**Arabidopsis thaliana ChiC (Class V chitinase) [O81862]**

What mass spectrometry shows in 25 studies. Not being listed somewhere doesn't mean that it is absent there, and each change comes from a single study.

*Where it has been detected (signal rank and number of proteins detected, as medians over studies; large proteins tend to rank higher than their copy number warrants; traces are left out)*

- root; #810 of 4800 (7 studies, 300 to 4000)
- seed; #1700 of 7800 (1 study)
- shoot; #2100 of 6000 (3 studies, 860 to 3100)
- seedling; #2200 of 4800 (10 studies, middle half 1300 to 2700)
- whole plant; #3500 of 5600 (4 studies, 1100 to 4300)

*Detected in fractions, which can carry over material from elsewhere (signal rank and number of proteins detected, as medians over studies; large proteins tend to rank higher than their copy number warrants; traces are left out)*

- leaf apoplast, apoplastic fluid (Arabidopsis thaliana with Albugo candida); #170 of 2000 (1 study)
- leaf apoplast, apoplastic fluid (Arabidopsis thaliana with Albugo laibachii); #220 of 2000 (1 study)
- leaf apoplast, apoplastic fluid; #210 of 1400 (2 studies, 180 to 240)
- rosette, apoplast; #190 of 780 (1 study)

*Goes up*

- 6-day-old Arabidopsis thaliana Col-0 seedlings | lincomycin vs untreated, in Col-0 | 1.9-fold (n=3)
- whole Arabidopsis thaliana plants | var1-1 mutant vs wild type, under cold stress at 12 °C | 3.4-fold (n=3)
- Arabidopsis thaliana Col-0 plants | carbon starvation vs control with carbon | 5.1-fold (n=4)
- Arabidopsis thaliana Col-0 plants | nitrogen starvation vs control with nitrogen | 2.6-fold (n=4)
- Arabidopsis thaliana plants | nitrogen starvation vs control with nitrogen, in atg5 knockout | 2.9-fold (n=4)
- Arabidopsis thaliana plants | nitrogen starvation vs control with nitrogen, in atg8 nine-gene mutant | 2.3-fold (n=4)

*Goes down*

- roots of Arabidopsis thaliana seedlings | G. diazotrophicus PAL5 volatiles (21 days) vs no volatiles | 2.2-fold (n=3)
- roots of 11-day-old Arabidopsis thaliana seedlings | 10 mM KNO3 vs 1 mM KNO3, in Col-0 wild type | 2.2-fold (n=4)
- roots of 11-day-old Arabidopsis thaliana seedlings | 10 mM KNO3 vs 1 mM KNO3, in nlp7 mutant | 2.7-fold (n=4)
- roots of 11-day-old Arabidopsis thaliana seedlings | 10 mM KNO3 vs 1 mM KNO3, in anac mutant | 3.7-fold (n=3)
- shoots of Arabidopsis thaliana seedlings | 48 h phosphate resupply vs continued phosphate starvation | 2.8-fold (n=4)
- Arabidopsis thaliana plants | carbon starvation vs control with carbon, in atg5 knockout | 1.6-fold (n=4)
- Arabidopsis thaliana plants | carbon starvation vs control with carbon, in atg8 nine-gene mutant | 1.7-fold (n=4)